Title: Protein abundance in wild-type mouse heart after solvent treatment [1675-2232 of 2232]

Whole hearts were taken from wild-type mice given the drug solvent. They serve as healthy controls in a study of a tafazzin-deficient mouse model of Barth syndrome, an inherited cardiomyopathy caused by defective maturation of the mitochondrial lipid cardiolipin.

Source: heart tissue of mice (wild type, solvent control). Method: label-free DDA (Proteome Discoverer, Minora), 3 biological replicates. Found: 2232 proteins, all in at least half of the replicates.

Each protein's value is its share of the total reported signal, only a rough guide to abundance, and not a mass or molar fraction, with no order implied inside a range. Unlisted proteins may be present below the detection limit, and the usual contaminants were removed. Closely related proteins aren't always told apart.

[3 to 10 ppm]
Aco1 [P28271]
Actg1 [P63260]
Actr2 [P61161]
Acy1 [Q99JW2]
Agpat3 [Q9D517]
Agrn [A2ASQ1]
Ahsa1 [Q8BK64]
Akap9 [Q70FJ1]
Akr1a1 [Q9JII6]
Aldh1b1 [Q9CZS1]
Alkbh7 [Q9D6Z0]
Amacr [O09174]
Ank2 [Q8C8R3]
Apip [Q9WVQ5]
Armc6 [Q8BNU0]
Atg3 [Q9CPX6]
Atpaf2 [Q91YY4]
Atxn2l [Q7TQH0]
Bckdhb [Q6P3A8]
Borcs5 [Q9D920]
C8a [Q8K182]
Cab39 [Q06138]
Cacybp [Q9CXW3]
Cand1 [Q6ZQ38]
Ccdc141 [E9Q8Q6]
Ccdc22 [Q9JIG7]
Cd2ap [Q9JLQ0]
Cdc37l1 [Q9CZP7]
Cdc42ep1 [Q91W92]
Ceacam1 [P31809]
Chmp2a [Q9DB34]
Cirbp [P60824]
Cnst [Q8CBC4]
Cops3 [O88543]
Cops5 [O35864]
Cops6 [O88545]
Csrp1 [P97315]
Cstb [Q62426]
Ctnnb1 [Q02248]
Cxadr [P97792]
Cygb [Q9CX80]
Ddx5 [Q61656]
Dffa [O54786]
Dguok [Q9QX60]
Dhdh [Q9DBB8]
Dhrs7c [Q8CHS7]
Dlg1 [Q811D0]
Dnajb2 [Q9QYI5]
Dnajb4 [Q9D832]
Dnm2 [P39054]
Dohh [Q99LN9]
Dpysl3 [Q62188]
Ehbp1l1 [Q99MS7]
Eif3c [Q8R1B4]
Eif3g [Q9Z1D1]
Emc10 [Q3TAS6]
Emc7 [Q9EP72]
Enah [Q03173]
Enpp4 [Q8BTJ4]
Epdr1 [Q99M71]
Ephx1 [Q9D379]
Epn2 [Q8CHU3]
Erbin [Q80TH2]
F9 [P16294]
Fnbp1l [Q8K012]
Ggt5 [Q9Z2A9]
Glrx2 [Q923X4]
Gls [D3Z7P3]
Gorasp2 [Q99JX3]
Gpt [Q8QZR5]
Hdgfl2 [Q3UMU9]
Hdlbp [Q8VDJ3]
Higd2a [Q9CQJ1]
Hint3 [Q9CPS6]
Hist2h2aa1 [Q6GSS7]
Hnrnpa0 [Q9CX86]
Hnrnpc [Q9Z204]
Hspa1b [P17879]
Htra2 [Q9JIY5]
Ipo7 [Q9EPL8]
Itga5 [P11688]
Itgb2 [P11835]
Itih3 [Q61704]
Kyat1 [Q8BTY1]
Lama5 [Q61001]
Lgalsl [Q8VED9]
Limd1 [Q9QXD8]
Lsm3 [P62311]
Lypla2 [Q9WTL7]
Macroh2a1 [Q9QZQ8]
Map7d1 [A2AJI0]
Mapre3 [Q6PER3]
Matr3 [Q8K310]
Mmrn2 [A6H6E2]
Mpst [Q99J99]
Mpv17 [P19258]
Mrpl39 [Q9JKF7]
Mrpl55 [Q9CZ83]
Mrps16 [Q9CPX7]
Mrps26 [Q80ZS3]
Mtarc2 [Q922Q1]
Mterf2 [Q8BKY8]
Mup11 [P04938]
Myct1 [Q8R411]
Myh11 [O08638]
Myh14 [Q6URW6]
Mylk [Q6PDN3]
Nasp [Q99MD9]
Ndufaf1 [Q9CWX2]
Nectin2 [P32507]
Nmnat3 [Q99JR6]
Nqo1 [Q64669]
Nup62 [Q63850]
Pak2 [Q8CIN4]
Pck2 [Q8BH04]
Pef1 [Q8BFY6]
Ppt1 [O88531]
Prorsd1 [Q9D820]
Prph [P15331]
Prrc2c [Q3TLH4]
Psmd14 [O35593]
Ptcd3 [Q14C51]
Rab21 [P35282]
Rangap1 [P46061]
Rap1b [Q99JI6]
Rars1 [Q9D0I9]
Rbbp7 [Q60973]
Rbm38 [Q62176]
Rbp1 [Q00915]
Rbp4 [Q00724]
Rcn2 [Q8BP92]
Rdx [P26043]
Rpl13a [P19253]
Rpl28 [P41105]
Rps23 [P62267]
Rps27l [Q6ZWY3]
Scrn3 [Q3TMH2]
Sdhaf1 [Q3U276]
Selenop [P70274]
Selp [Q01102]
Setd7 [Q8VHL1]
Sfpq [Q8VIJ6]
Slk [O54988]
Sp100 [O35892]
Spg7 [Q3ULF4]
Spryd4 [Q91WK1]
Sptbn4 [E9PX29]
Stam [P70297]
Stoml2 [Q99JB2]
Strap [Q9Z1Z2]
Stub1 [Q9WUD1]
Sub1 [P11031]
Sugt1 [Q9CX34]
Sypl1 [O09117]
Tacc1 [Q6Y685]
Tardbp [Q921F2]
Tgoln1 [Q62313]
Thtpa [Q8JZL3]
Thumpd1 [Q99J36]
Timm50 [Q9D880]
Timmdc1 [Q8BUY5]
Tinagl1 [Q99JR5]
Tmed2 [Q9R0Q3]
Tmed7 [D3YZZ5]
Tmem14c [Q9CQN6]
Tmem70 [Q921N7]
Tmf1 [B9EKI3]
Tmtc3 [Q8BRH0]
Trim63 [Q38HM4]
Txnrd2 [Q9JLT4]
Ube2g1 [P62254]
Ube2i [P63280]
Ube2r2 [Q6ZWZ2]
Ubqln2 [Q9QZM0]
Uchl5 [Q9WUP7]
Uso1 [Q9Z1Z0]
Vamp2 [P63044]
Vps37c [Q8R105]
Vps4b [P46467]
Vwa1 [Q8R2Z5]
Vwa5a [Q99KC8]
Washc1 [Q8VDD8]
Yap1 [P46938]
Zc3h15 [Q3TIV5]

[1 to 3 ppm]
Aarsd1 [Q3THG9]
Acly [Q91V92]
Actn3 [O88990]
Actr1a [P61164]
Adrm1b [A0A0A6YVU8]
Aga [Q64191]
Agt [P11859]
Aip [O08915]
Akap6 [E9Q9K8]
Akap8 [Q9DBR0]
Aldh18a1 [Q9Z110]
Aldh1l2 [Q8K009]
Aldh7a1 [Q9DBF1]
Alpk2 [Q91ZB0]
Alpk3 [Q924C5]
Ankrd1 [Q9CR42]
Ap1b1 [O35643]
Ap2b1 [Q9DBG3]
Appl1 [Q8K3H0]
Arl3 [Q9WUL7]
Arl8b [Q9CQW2]
Arpin [Q9D0A3]
Asah1 [Q9WV54]
Atl2 [Q6PA06]
Atp5mc3 [P56384]
Atp6v1c1 [Q9Z1G3]
Atp6v1f [Q9D1K2]
Atpaf1 [Q811I0]
Atxn10 [P28658]
Atxn2 [O70305]
Bag1 [Q60739]
Blvra [Q9CY64]
C4b [P01029]
Cacnb2 [Q8CC27]
Capza1 [P47753]
Carhsp1 [Q9CR86]
Cars2 [Q8BYM8]
Cbr2 [P08074]
Ccs [Q9WU84]
Cd163 [Q2VLH6]
Cdc5l [Q6A068]
CEFIP [D3Z1D3]
Cherp [Q8CGZ0]
Clasp1 [Q80TV8]
Commd1 [Q8K4M5]
Commd10 [Q8JZY2]
Comtd1 [Q8BIG7]
Cops7a [Q9CZ04]
Corin [Q9Z319]
Coro6 [Q920M5]
Cpe [Q00493]
Creb1 [Q01147]
Csdc2 [Q91YQ3]
Csl [Q80X68]
Csnk2a1 [Q60737]
Csnk2b [P67871]
Cst3 [P21460]
Ctsh [P49935]
Cuedc1 [Q8R3V6]
Cux1 [P53564]
Cyp27a1 [Q9DBG1]
Cyrib [Q921M7]
Dab2 [P98078]
Dap3 [Q9ER88]
Dbn1 [Q9QXS6]
Ddost [O54734]
Ddrgk1 [Q80WW9]
Ddx3x [Q62167]
Dhodh [O35435]
Dlgap4 [B1AZP2]
Dmac1 [Q9CQ00]
Dmxl2 [Q8BPN8]
Ecpas [Q6PDI5]
Eif1 [P48024]
Eif3b [Q8JZQ9]
Eif3m [Q99JX4]
Elavl1 [P70372]
Emilin1 [Q99K41]
Emilin2 [Q8K482]
Ergic1 [Q9DC16]
F12 [Q80YC5]
Fah [P35505]
Fam98b [Q80VD1]
Fbln5 [Q9WVH9]
Fbp2 [P70695]
Filip1 [Q9CS72]
Fip1l1 [Q9D824]
Flot1 [O08917]
Fnta [Q61239]
Fyco1 [Q8VDC1]
Gaa [P70699]
Gab1 [Q9QYY0]
Gart [Q64737]
Gda [Q9R111]
Gfm2 [Q8R2Q4]
Gga1 [Q8R0H9]
Gltp [Q9JL62]
Glul [P15105]
Gmpr [Q9DCZ1]
Gnb1 [P62874]
Gosr1 [O88630]
Gpc4 [P51655]
Gpd2 [Q64521]
Gpld1 [O70362]
Gps1 [Q99LD4]
Gspt1 [Q8R050]
Gsr [P47791]
Guk1 [Q64520]
Hax1 [O35387]
Hbb-b2 [P02089]
Hist1h2af [Q8CGP5]
Hnrnph2 [P70333]
Hspa12b [Q9CZJ2]
Hspa4l [P48722]
Htatip2 [Q9Z2G9]
Htatsf1 [Q8BGC0]
Huwe1 [Q7TMY8]
Idi1 [P58044]
Igfbp7 [Q61581]
Ighv1-31 [A0A075B5V1]
Igkv6-17 [P01633]
Ikbkg [O88522]
Inhca [Q9DBD0]
Insr [P15208]
Iqgap1 [Q9JKF1]
Itga8 [A2ARA8]
Kctd16 [Q5DTY9]
Kif5c [P28738]
Klc2 [O88448]
Kpna3 [O35344]
Kxd1 [Q80XH1]
Lamtor5 [Q9D1L9]
Lmtk2 [Q3TYD6]
Lrrfip1 [Q3UZ39]
Lsm6 [P62313]
Lta4h [P24527]
Ltbp4 [Q8K4G1]
Lyrm9 [Q3UN90]
Lyve1 [Q8BHC0]
Lztfl1 [Q9JHQ5]
Map1lc3a [Q91VR7]
Map3k20 [Q9ESL4]
Mapk1 [P63085]
Mapk14 [P47811]
Memo1 [Q91VH6]
Mfap4 [Q9D1H9]
Mfn1 [Q811U4]
Mgl2 [A9XX86]
Mlec [Q6ZQI3]
Mmgt1 [Q8K273]
Mob1b [Q8BPB0]
Mrc1 [Q61830]
Mrpl21 [Q9D1N9]
Mrpl44 [Q9CY73]
Mrps18c [Q8R2L5]
Mrps27 [Q8BK72]
Mrps35 [Q8BJZ4]
Mul1 [Q8VCM5]
Mxra7 [Q9CZH7]
Myo18b [E9PV66]
Naalad2 [Q9CZR2]
Nars1 [Q8BP47]
Nde1 [Q9CZA6]
Ndrg4 [Q8BTG7]
Nenf [Q9CQ45]
Nolc1 [E9Q5C9]
Nt5c [Q9JM14]
Nudt7 [Q99P30]
Nufip2 [Q5F2E7]
Osbp [Q3B7Z2]
Oxld1 [Q9CR10]
Oxsm [Q9D404]
Pafah1b1 [P63005]
Pcnp [Q6P8I4]
Pdcd6 [P12815]
Pdk4 [O70571]
Pdp1 [Q3UV70]
Perp [Q9JK95]
Pfdn4 [Q3UWL8]
Pi16 [Q9ET66]
Picalm [Q7M6Y3]
Pin4 [Q9CWW6]
Pitpna [P53810]
Ppp1ca [P62137]
Ppp1r13l [Q5I1X5]
Ppp2r2a [Q6P1F6]
Ppp5c [Q60676]
Prkag1 [O54950]
Prune1 [Q8BIW1]
Psmd5 [Q8BJY1]
Psmd6 [Q99JI4]
Pspc1 [Q8R326]
Ptms [Q9D0J8]
Ptpa [P58389]
Ptrh2 [Q8R2Y8]
Pyurf [Q9D1C3]
Q91V76 Ester hydrolase C11orf54 homolog
Rab12 [P35283]
Rabep1 [O35551]
Ranbp3 [Q9CT10]
Rap1a [P62835]
Rbbp4 [Q60972]
Rbx1 [P62878]
Retreg1 [Q8VE91]
Rimoc1 [Q8BR90]
Rpl10 [Q6ZWV3]
Rpl35 [Q6ZWV7]
Rpl9-ps6 [A0A140T8T4]
Rpn1 [Q91YQ5]
Rps24 [P62849]
Rrad [O88667]
S100a13 [P97352]
S100a4 [P07091]
S100a9 [P31725]
Sae1 [Q9R1T2]
Safb [D3YXK2]
Sar1a [P36536]
Scpep1 [Q920A5]
Sec31a [Q3UPL0]
Septin6 [Q9R1T4]
Septin7 [O55131]
Sirpa [P97797]
Sirt3 [Q8R104]
Slain2 [Q8CI08]
Slc3a2 [P10852]
Smpdl3a [P70158]
Smpx [Q9DC77]
Sms [P97355]
Snrpa1 [P57784]
Snrpc [Q62241]
Snrpd2 [P62317]
Snrpd3 [P62320]
Snw1 [Q9CSN1]
Sod3 [O09164]
Son [Q9QX47]
Spag9 [Q58A65]
Srrt [Q99MR6]
Srsf4 [Q8VE97]
Ssb [P32067]
Stam2 [O88811]
Stmn1 [P54227]
Stx16 [Q8BVI5]
Stx17 [Q9D0I4]
Stx2 [Q00262]
Stx6 [Q9JKK1]
Syap1 [Q9D5V6]
Syne2 [Q6ZWQ0]
Synm [Q70IV5]
Tbcb [Q9D1E6]
Tbcel [Q8C5W3]
Tcerg1 [Q8CGF7]
Tcof1 [O08784]
Thyn1 [Q91YJ3]
Tigar [Q8BZA9]
Timm17b [Q9Z0V7]
Tmcc1 [Q69ZZ6]
Tmem160 [Q9D938]
Tnpo1 [Q8BFY9]
Tollip [Q9QZ06]
Tor1aip2 [Q8BYU6]
Trmt112 [Q9DCG9]
Tsc22d4 [Q9EQN3]
Tsn [Q62348]
Tspan7 [Q62283]
Tsr2 [Q8C8T8]
Tubb6 [Q922F4]
Twf2 [Q9Z0P5]
Txndc15 [Q6P6J9]
U2af1 [Q9D883]
Ubap2 [Q91VX2]
Ube2h [P62257]
Ubfd1 [Q78JW9]
Ucp1 [P12242]
Uqcc3 [Q8K2T4]
Uqcc6 [Q8BTC1]
Uros [P51163]
Usp9x [P70398]
Vamp8 [O70404]
Vasp [P70460]
Vma21 [Q78T54]
Vps29 [Q9QZ88]
Vwf [Q8CIZ8]
Washc2 [Q6PGL7]
Wnk1 [P83741]
Zbtb8os [Q505B7]
Znrd2 [P56873]
Zranb2 [Q9R020]

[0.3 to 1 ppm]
2310061I04Rik [B8JJ69]
Abcd3 [P55096]
Abhd14b [Q8VCR7]
Abi1 [Q8CBW3]
Actr1b [Q8R5C5]
Adgre5 [Q9Z0M6]
Agfg1 [Q8K2K6]
Apmap [Q9D7N9]
Aprt [P08030]
Art4 [Q9CRA0]
Bccip [Q9CWI3]
Bin1 [O08539]
Bsdc1 [Q80Y55]
Cars1 [Q9ER72]
Ccdc186 [Q8C9S4]
Chmp1b1 [Q99LU0]
Cnn3 [Q9DAW9]
Coa5 [Q99M07]
Csrp2 [P97314]
Eif3i [Q9QZD9]
Eif4ebp1 [Q60876]
Endod1 [Q8C522]
Esyt1 [Q3U7R1]
Fam3c [Q91VU0]
Ggps1 [Q9WTN0]
Golga1 [Q9CW79]
Grn [P28798]
Gss [P51855]
Hfe [P70387]
Hmbs [P22907]
Hsd17b11 [Q9EQ06]
Hspa2 [P17156]
Hspbp1 [Q99P31]
Ifi35 [Q9D8C4]
Isoc1 [Q91V64]
Ist1 [Q9CX00]
Itgb5 [O70309]
Itih2 [Q61703]
Kank2 [Q8BX02]
Kcmf1 [Q80UY2]
Kct2 [Q8K201]
Klkb1 [P26262]
Lars1 [Q8BMJ2]
Lrrc1 [Q80VQ1]
Lsm8 [Q6ZWM4]
Map2k2 [Q63932]
Mcur1 [Q9CXD6]
Mfge8 [P21956]
Mrpl47 [Q8K2Y7]
Mrpl52 [Q9D0Y8]
Mtus1 [Q5HZI1]
Nagpa [Q8BJ48]
Ngp [O08692]
Niban1 [Q3UW53]
Niban2 [Q8R1F1]
Nipsnap3b [Q9CQE1]
Nit1 [Q8VDK1]
Nlrx1 [Q3TL44]
Nt5e [Q61503]
Ntmt1 [Q8R2U4]
P4ha1 [Q60715]
Pex5 [O09012]
Phyhd1 [Q9DB26]
Pik3r1 [P26450]
Pir [Q9D711]
Pla2g12a [Q9EPR2]
Plpp3 [Q99JY8]
Prdx4 [O08807]
Prrc1 [Q3UPH1]
Qars1 [Q8BML9]
Rab3ip [Q68EF0]
Rhoc [Q62159]
Rpn2 [Q9DBG6]
Ruvbl1 [P60122]
Sart1 [Q9Z315]
Siglec1 [Q62230]
Snd1 [Q78PY7]
Speg [Q62407]
Sqstm1 [Q64337]
Tmem38a [Q3TMP8]
Tomm34 [Q9CYG7]
Tpd52 [Q62393]
Uaca [Q8CGB3]

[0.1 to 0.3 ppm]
Ap2a1 [P17426]
Dnajc2 [P54103]
Gna11 [P21278]
Snap91 [Q61548]